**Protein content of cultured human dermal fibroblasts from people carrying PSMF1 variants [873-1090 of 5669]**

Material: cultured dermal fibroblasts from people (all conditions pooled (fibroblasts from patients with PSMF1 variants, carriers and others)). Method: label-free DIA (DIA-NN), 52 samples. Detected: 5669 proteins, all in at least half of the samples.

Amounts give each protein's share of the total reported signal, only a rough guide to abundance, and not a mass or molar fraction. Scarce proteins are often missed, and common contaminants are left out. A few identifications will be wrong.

| rank | gene name | protein | amount (%) | seen in |
| --- | --- | --- | --- | --- |
| 873 | LARP1 | La-related protein 1 | 0.02 | 52/52 |
| 874 | AK3 | GTP:AMP phosphotransferase AK3, mitochondrial | 0.02 | 52/52 |
| 875 | PSMB5 | Proteasome subunit beta type-5 | 0.02 | 52/52 |
| 876 | OAT | Ornithine aminotransferase, mitochondrial | 0.02 | 52/52 |
| 877 | PLP2 | Proteolipid protein 2 | 0.02 | 52/52 |
| 878 | LNPK | Endoplasmic reticulum junction formation protein lunapark | 0.02 | 52/52 |
| 879 | PSMD12 | 26S proteasome non-ATPase regulatory subunit 12 | 0.02 | 52/52 |
| 880 | PSMC4 | 26S proteasome regulatory subunit 6B | 0.02 | 52/52 |
| 881 | NUCB2 | Nucleobindin-2 | 0.02 | 52/52 |
| 882 | LIMS1 | LIM and senescent cell antigen-like-containing domain protein 1 | 0.02 | 52/52 |
| 883 | ILF3 | Interleukin enhancer-binding factor 3 | 0.02 | 52/52 |
| 884 | GOT1 | Aspartate aminotransferase, cytoplasmic | 0.02 | 52/52 |
| 885 | GRHPR | Glyoxylate reductase/hydroxypyruvate reductase | 0.019 | 52/52 |
| 886 | RAP1A | Ras-related protein Rap-1A | 0.019 | 52/52 |
| 887 | BLVRA | Biliverdin reductase A | 0.019 | 52/52 |
| 888 | NEDD8 | Ubiquitin-like protein NEDD8 | 0.019 | 52/52 |
| 889 | FAM162A | Protein FAM162A | 0.019 | 52/52 |
| 890 | CDV3 | Protein CDV3 homolog | 0.019 | 52/52 |
| 891 | FAM114A1 | Protein NOXP20 | 0.019 | 52/52 |
| 892 | IARS2 | Isoleucine--tRNA ligase, mitochondrial | 0.019 | 52/52 |
| 893 | MOB1B/MOB1A | MOB kinase activator 1B | 0.019 | 52/52 |
| 894 | FGF2 | Fibroblast growth factor 2 | 0.019 | 52/52 |
| 895 | ENO3 | Beta-enolase | 0.019 | 52/52 |
| 896 | PSMB3 | Proteasome subunit beta type-3 | 0.019 | 52/52 |
| 897 | UACA | Uveal autoantigen with coiled-coil domains and ankyrin repeats | 0.019 | 52/52 |
| 898 | NDUFA11 | NADH dehydrogenase [ubiquinone] 1 alpha subcomplex subunit 11 | 0.019 | 52/52 |
| 899 | PRAF2 | PRA1 family protein 2 | 0.019 | 52/52 |
| 900 | COPG1 | Coatomer subunit gamma-1 | 0.019 | 52/52 |
| 901 | CCN2 | CCN family member 2 | 0.019 | 52/52 |
| 902 | C4A | Complement C4-A | 0.019 | 52/52 |
| 903 | PYCR1 | Pyrroline-5-carboxylate reductase 1, mitochondrial | 0.019 | 52/52 |
| 904 | OSTC | Oligosaccharyltransferase complex subunit OSTC | 0.019 | 52/52 |
| 905 | PCK2 | Phosphoenolpyruvate carboxykinase [GTP], mitochondrial | 0.019 | 52/52 |
| 906 | PSMD11 | 26S proteasome non-ATPase regulatory subunit 11 | 0.019 | 52/52 |
| 907 | AKR1C2/AKR1C1 | Aldo-keto reductase family 1 member C2 | 0.019 | 52/52 |
| 908 | C1QBP | Complement component 1 Q subcomponent-binding protein, mitochondrial | 0.019 | 52/52 |
| 909 | EIF4G1 | Eukaryotic translation initiation factor 4 gamma 1 | 0.019 | 52/52 |
| 910 | DBN1 | Drebrin | 0.019 | 52/52 |
| 911 | GOLGA3 | Golgin subfamily A member 3 | 0.019 | 52/52 |
| 912 | TGFB1I1 | Transforming growth factor beta-1-induced transcript 1 protein | 0.019 | 52/52 |
| 913 | PSMD3 | 26S proteasome non-ATPase regulatory subunit 3 | 0.019 | 52/52 |
| 914 | ETF1 | Eukaryotic peptide chain release factor subunit 1 | 0.019 | 52/52 |
| 915 | LARS1 | Leucine--tRNA ligase, cytoplasmic | 0.019 | 52/52 |
| 916 | LTA4H | Leukotriene A-4 hydrolase | 0.018 | 52/52 |
| 917 | HNRNPR | Heterogeneous nuclear ribonucleoprotein R | 0.018 | 52/52 |
| 918 | PGLS | 6-phosphogluconolactonase | 0.018 | 52/52 |
| 919 | PGK2 | Phosphoglycerate kinase 2 | 0.018 | 52/52 |
| 920 | RECK | Reversion-inducing cysteine-rich protein with Kazal motifs | 0.018 | 52/52 |
| 921 | PPME1 | Protein phosphatase methylesterase 1 | 0.018 | 52/52 |
| 922 | TMEM14C | Transmembrane protein 14C | 0.018 | 52/52 |
| 923 | DDX39A/DDX39B | ATP-dependent RNA helicase DDX39A | 0.018 | 52/52 |
| 924 | PPA2 | Inorganic pyrophosphatase 2, mitochondrial | 0.018 | 52/52 |
| 925 | ADSL | Adenylosuccinate lyase | 0.018 | 52/52 |
| 926 | SRSF2 | Serine/arginine-rich splicing factor 2 | 0.018 | 52/52 |
| 927 | SWAP70 | Switch-associated protein 70 | 0.018 | 52/52 |
| 928 | CRELD1 | Protein disulfide isomerase CRELD1 | 0.018 | 52/52 |
| 929 | NEU1 | Sialidase-1 | 0.018 | 52/52 |
| 930 | NAGK | N-acetyl-D-glucosamine kinase | 0.018 | 52/52 |
| 931 | CSE1L | Exportin-2 | 0.018 | 52/52 |
| 932 | IMPDH2 | Inosine-5'-monophosphate dehydrogenase 2 | 0.018 | 52/52 |
| 933 | SORBS2 | Sorbin and SH3 domain-containing protein 2 | 0.018 | 52/52 |
| 934 | CORO6/CORO1C | Coronin-6 | 0.018 | 52/52 |
| 935 | EDIL3 | EGF-like repeat and discoidin I-like domain-containing protein 3 | 0.018 | 50/52 |
| 936 | GNG12 | Guanine nucleotide-binding protein G(I)/G(S)/G(O) subunit gamma-12 | 0.018 | 52/52 |
| 937 | PPP1R7 | Protein phosphatase 1 regulatory subunit 7 | 0.018 | 52/52 |
| 938 | PSMD4 | 26S proteasome non-ATPase regulatory subunit 4 | 0.018 | 52/52 |
| 939 | OGDH | 2-oxoglutarate dehydrogenase complex component E1 | 0.018 | 52/52 |
| 940 | SMC1A | Structural maintenance of chromosomes protein 1A | 0.018 | 52/52 |
| 941 | MLEC | Malectin | 0.018 | 52/52 |
| 942 | BCAP29 | B-cell receptor-associated protein 29 | 0.018 | 52/52 |
| 943 | PKP3 | Plakophilin-3 | 0.018 | 52/52 |
| 944 | UBE2I | SUMO-conjugating enzyme UBC9 | 0.018 | 52/52 |
| 945 | GNAL/GNAS | Guanine nucleotide-binding protein G(olf) subunit alpha | 0.018 | 52/52 |
| 946 | LRPAP1 | Alpha-2-macroglobulin receptor-associated protein | 0.018 | 52/52 |
| 947 | ANP32A | Acidic leucine-rich nuclear phosphoprotein 32 family member A | 0.018 | 52/52 |
| 948 | ATP6V1B2 | V-type proton ATPase subunit B, brain isoform | 0.018 | 52/52 |
| 949 | RPL29 | Large ribosomal subunit protein eL29 | 0.018 | 52/52 |
| 950 | PDLIM2 | PDZ and LIM domain protein 2 | 0.018 | 52/52 |
| 951 | VCAN | Versican core protein | 0.018 | 52/52 |
| 952 | FAP | Prolyl endopeptidase FAP | 0.018 | 52/52 |
| 953 | GCN1 | Stalled ribosome sensor GCN1 | 0.018 | 52/52 |
| 954 | DHX9 | ATP-dependent RNA helicase A | 0.018 | 52/52 |
| 955 | RHOG | Rho-related GTP-binding protein RhoG | 0.018 | 52/52 |
| 956 | ENO2 | Gamma-enolase | 0.018 | 52/52 |
| 957 | PML | Protein PML | 0.018 | 52/52 |
| 958 | DNAJB4 | DnaJ homolog subfamily B member 4 | 0.018 | 52/52 |
| 959 | USO1 | General vesicular transport factor p115 | 0.018 | 52/52 |
| 960 | CD151 | CD151 antigen | 0.018 | 52/52 |
| 961 | SRP14 | Signal recognition particle 14 kDa protein | 0.018 | 52/52 |
| 962 | MAN2B1 | Lysosomal alpha-mannosidase | 0.018 | 52/52 |
| 963 | SHMT2 | Serine hydroxymethyltransferase, mitochondrial | 0.018 | 52/52 |
| 964 | UFL1 | E3 UFM1-protein ligase 1 | 0.018 | 52/52 |
| 965 | ATP1B3 | Sodium/potassium-transporting ATPase subunit beta-3 | 0.017 | 52/52 |
| 966 | MATR3 | Matrin-3 | 0.017 | 52/52 |
| 967 | ACP1 | Low molecular weight phosphotyrosine protein phosphatase | 0.017 | 52/52 |
| 968 | RANBP1 | Ran-specific GTPase-activating protein | 0.017 | 52/52 |
| 969 | ALDH4A1 | Delta-1-pyrroline-5-carboxylate dehydrogenase, mitochondrial | 0.017 | 52/52 |
| 970 | IGFBP7 | Insulin-like growth factor-binding protein 7 | 0.017 | 52/52 |
| 971 | FUCA1 | Tissue alpha-L-fucosidase | 0.017 | 52/52 |
| 972 | SEC13 | Protein SEC13 homolog | 0.017 | 52/52 |
| 973 | EIF5 | Eukaryotic translation initiation factor 5 | 0.017 | 52/52 |
| 974 | TUBB3 | Tubulin beta-3 chain | 0.017 | 52/52 |
| 975 | RDX | Radixin | 0.017 | 52/52 |
| 976 | CRK | Adapter molecule crk | 0.017 | 52/52 |
| 977 | PSMD13 | 26S proteasome non-ATPase regulatory subunit 13 | 0.017 | 52/52 |
| 978 | ATP5PD | ATP synthase peripheral stalk subunit d, mitochondrial | 0.017 | 52/52 |
| 979 | MESD | LRP chaperone MESD | 0.017 | 52/52 |
| 980 | MYO9B | Unconventional myosin-IXb | 0.017 | 52/52 |
| 981 | PRCP | Lysosomal Pro-X carboxypeptidase | 0.017 | 52/52 |
| 982 | EHD3 | EH domain-containing protein 3 | 0.017 | 52/52 |
| 983 | RTRAF | RNA transcription, translation and transport factor protein | 0.017 | 52/52 |
| 984 | BLVRB | Flavin reductase (NADPH) | 0.017 | 52/52 |
| 985 | MVD | Diphosphomevalonate decarboxylase | 0.017 | 52/52 |
| 986 | DDX17 | Probable ATP-dependent RNA helicase DDX17 | 0.017 | 52/52 |
| 987 | SH3GLB1 | Endophilin-B1 | 0.017 | 52/52 |
| 988 | GLUD1 | Glutamate dehydrogenase 1, mitochondrial | 0.017 | 52/52 |
| 989 | COPS6 | COP9 signalosome complex subunit 6 | 0.017 | 52/52 |
| 990 | LOX | Protein-lysine 6-oxidase | 0.017 | 52/52 |
| 991 | PFKM | ATP-dependent 6-phosphofructokinase, muscle type | 0.017 | 52/52 |
| 992 | NUDT5 | ADP-sugar pyrophosphatase | 0.017 | 52/52 |
| 993 | PAWR | PRKC apoptosis WT1 regulator protein | 0.017 | 52/52 |
| 994 | STT3A | Dolichyl-diphosphooligosaccharide--protein glycosyltransferase subunit STT3A | 0.017 | 52/52 |
| 995 | PSMA5 | Proteasome subunit alpha type-5 | 0.017 | 52/52 |
| 996 | EIF4E | Eukaryotic translation initiation factor 4E | 0.017 | 52/52 |
| 997 | RAB1B | Ras-related protein Rab-1B | 0.016 | 52/52 |
| 998 | HEXA | Beta-hexosaminidase subunit alpha | 0.016 | 52/52 |
| 999 | NEGR1 | Neuronal growth regulator 1 | 0.016 | 52/52 |
| 1000 | SIPA1 | Signal-induced proliferation-associated protein 1 | 0.016 | 52/52 |
| 1001 | UNC45A | Protein unc-45 homolog A | 0.016 | 52/52 |
| 1002 | PARD3 | Partitioning defective 3 homolog | 0.016 | 52/52 |
| 1003 | BZW1 | eIF5-mimic protein 2 | 0.016 | 52/52 |
| 1004 | RAB8B | Ras-related protein Rab-8B | 0.016 | 52/52 |
| 1005 | EFEMP2 | EGF-containing fibulin-like extracellular matrix protein 2 | 0.016 | 52/52 |
| 1006 | HNRNPAB | Heterogeneous nuclear ribonucleoprotein A/B | 0.016 | 52/52 |
| 1007 | SNX5 | Sorting nexin-5 | 0.016 | 52/52 |
| 1008 | ERO1A | ERO1-like protein alpha | 0.016 | 52/52 |
| 1009 | CTSL | Procathepsin L | 0.016 | 52/52 |
| 1010 | DBNL | Drebrin-like protein | 0.016 | 52/52 |
| 1011 | HSPH1 | Heat shock protein 105 kDa | 0.016 | 52/52 |
| 1012 | DNAJC3 | DnaJ homolog subfamily C member 3 | 0.016 | 52/52 |
| 1013 | ATP6V1G1 | V-type proton ATPase subunit G 1 | 0.016 | 52/52 |
| 1014 | HNRNPH2 | Heterogeneous nuclear ribonucleoprotein H2 | 0.016 | 52/52 |
| 1015 | DPP4 | Dipeptidyl peptidase 4 | 0.016 | 52/52 |
| 1016 | OSTF1 | Osteoclast-stimulating factor 1 | 0.016 | 52/52 |
| 1017 | HSD17B4 | Peroxisomal multifunctional enzyme type 2 | 0.016 | 52/52 |
| 1018 | ATP5IF1 | ATPase inhibitor, mitochondrial | 0.016 | 52/52 |
| 1019 | UGGT1 | UDP-glucose:glycoprotein glucosyltransferase 1 | 0.016 | 52/52 |
| 1020 | NONO | Non-POU domain-containing octamer-binding protein | 0.016 | 52/52 |
| 1021 | FLOT1 | Flotillin-1 | 0.016 | 52/52 |
| 1022 | PSMB2 | Proteasome subunit beta type-2 | 0.016 | 52/52 |
| 1023 | RALA | Ras-related protein Ral-A | 0.016 | 52/52 |
| 1024 | TP53I11 | Tumor protein p53-inducible protein 11 | 0.016 | 52/52 |
| 1025 | TMEM167A | Protein kish-A | 0.016 | 52/52 |
| 1026 | H2AZ2 | Histone H2A.V | 0.016 | 52/52 |
| 1027 | ADPRS | ADP-ribosylhydrolase ARH3 | 0.016 | 52/52 |
| 1028 | GSS | Glutathione synthetase | 0.016 | 52/52 |
| 1029 | PALM | Paralemmin-1 | 0.016 | 51/52 |
| 1030 | ARHGAP35 | Rho GTPase-activating protein 35 | 0.016 | 52/52 |
| 1031 | ARPC1A | Actin-related protein 2/3 complex subunit 1A | 0.016 | 52/52 |
| 1032 | PURA | Transcriptional activator protein Pur-alpha | 0.016 | 52/52 |
| 1033 | LUM | Lumican | 0.016 | 52/52 |
| 1034 | COX6C | Cytochrome c oxidase subunit 6C | 0.016 | 52/52 |
| 1035 | GSTM2 | Glutathione S-transferase Mu 2 | 0.016 | 52/52 |
| 1036 | FKBP3 | Peptidyl-prolyl cis-trans isomerase FKBP3 | 0.016 | 52/52 |
| 1037 | PHPT1 | 14 kDa phosphohistidine phosphatase | 0.016 | 52/52 |
| 1038 | EIF6 | Eukaryotic translation initiation factor 6 | 0.016 | 52/52 |
| 1039 | AIMP1 | Aminoacyl tRNA synthase complex-interacting multifunctional protein 1 | 0.016 | 52/52 |
| 1040 | SRI | Sorcin | 0.016 | 52/52 |
| 1041 | RAB5C | Ras-related protein Rab-5C | 0.016 | 52/52 |
| 1042 | MAT2A | S-adenosylmethionine synthase isoform type-2 | 0.016 | 52/52 |
| 1043 | DCTD | Deoxycytidylate deaminase | 0.015 | 52/52 |
| 1044 | PSMD1 | 26S proteasome non-ATPase regulatory subunit 1 | 0.015 | 52/52 |
| 1045 | BAX | Apoptosis regulator BAX | 0.015 | 52/52 |
| 1046 | FKBP1A | Peptidyl-prolyl cis-trans isomerase FKBP1A | 0.015 | 52/52 |
| 1047 | ARPC5L | Actin-related protein 2/3 complex subunit 5-like protein | 0.015 | 52/52 |
| 1048 | ATP5MJ | ATP synthase F(0) complex subunit j, mitochondrial | 0.015 | 52/52 |
| 1049 | SLC1A5 | Neutral amino acid transporter B(0) | 0.015 | 52/52 |
| 1050 | U2AF2 | Splicing factor U2AF 65 kDa subunit | 0.015 | 52/52 |
| 1051 | PSMD6 | 26S proteasome non-ATPase regulatory subunit 6 | 0.015 | 52/52 |
| 1052 | SSB | Lupus La protein | 0.015 | 52/52 |
| 1053 | MME | Neprilysin | 0.015 | 52/52 |
| 1054 | MTDH | Protein LYRIC | 0.015 | 52/52 |
| 1055 | TMX1 | Thioredoxin-related transmembrane protein 1 | 0.015 | 52/52 |
| 1056 | CD109 | CD109 antigen | 0.015 | 52/52 |
| 1057 | PSAP | Prosaposin | 0.015 | 52/52 |
| 1058 | HK2 | Hexokinase-2 | 0.015 | 52/52 |
| 1059 | STXBP5 | Syntaxin-binding protein 5 | 0.015 | 52/52 |
| 1060 | CYB5R1 | NADH-cytochrome b5 reductase 1 | 0.015 | 52/52 |
| 1061 | WBP2 | WW domain-binding protein 2 | 0.015 | 52/52 |
| 1062 | NAXE | NAD(P)H-hydrate epimerase | 0.015 | 52/52 |
| 1063 | APEX1 | DNA repair nuclease/redox regulator APEX1 | 0.015 | 52/52 |
| 1064 | PRNP | Major prion protein | 0.015 | 52/52 |
| 1065 | UBE2V2 | Ubiquitin-conjugating enzyme E2 variant 2 | 0.015 | 52/52 |
| 1066 | PPP1CA | Serine/threonine-protein phosphatase PP1-alpha catalytic subunit | 0.015 | 52/52 |
| 1067 | LUZP1 | Leucine zipper protein 1 | 0.015 | 52/52 |
| 1068 | ABCB6 | ATP-binding cassette sub-family B member 6 | 0.015 | 52/52 |
| 1069 | NDUFA13 | NADH dehydrogenase [ubiquinone] 1 alpha subcomplex subunit 13 | 0.015 | 52/52 |
| 1070 | TTLL12 | Tubulin--tyrosine ligase-like protein 12 | 0.015 | 52/52 |
| 1071 | FH | Fumarate hydratase, mitochondrial | 0.015 | 52/52 |
| 1072 | DYNC1LI1 | Cytoplasmic dynein 1 light intermediate chain 1 | 0.015 | 52/52 |
| 1073 | TRA2B | Transformer-2 protein homolog beta | 0.015 | 52/52 |
| 1074 | CTNNB1 | Catenin beta-1 | 0.015 | 52/52 |
| 1075 | LTBP2 | Latent-transforming growth factor beta-binding protein 2 | 0.015 | 52/52 |
| 1076 | CNDP2 | Cytosolic non-specific dipeptidase | 0.015 | 52/52 |
| 1077 | DNPH1 | 5-hydroxymethyl-dUMP N-hydrolase | 0.015 | 52/52 |
| 1078 | EZR | Ezrin | 0.015 | 52/52 |
| 1079 | DSP | Desmoplakin | 0.015 | 52/52 |
| 1080 | PRKAR2A | cAMP-dependent protein kinase type II-alpha regulatory subunit | 0.015 | 52/52 |
| 1081 | PTGIS | Prostacyclin synthase | 0.015 | 52/52 |
| 1082 | CALHM5 | Calcium homeostasis modulator protein 5 | 0.015 | 52/52 |
| 1083 | SPCS3 | Signal peptidase complex subunit 3 | 0.015 | 52/52 |
| 1084 | TIMM50 | Mitochondrial import inner membrane translocase subunit TIM50 | 0.015 | 52/52 |
| 1085 | ECHS1 | Enoyl-CoA hydratase, mitochondrial | 0.015 | 52/52 |
| 1086 | SFRP1 | Secreted frizzled-related protein 1 | 0.015 | 52/52 |
| 1087 | AKR7A2 | Aflatoxin B1 aldehyde reductase member 2 | 0.015 | 52/52 |
| 1088 | SNRPD1 | Small nuclear ribonucleoprotein Sm D1 | 0.015 | 52/52 |
| 1089 | MT-CO2 | Cytochrome c oxidase subunit 2 | 0.015 | 52/52 |
| 1090 | SERPINB1 | Leukocyte elastase inhibitor | 0.015 | 52/52 |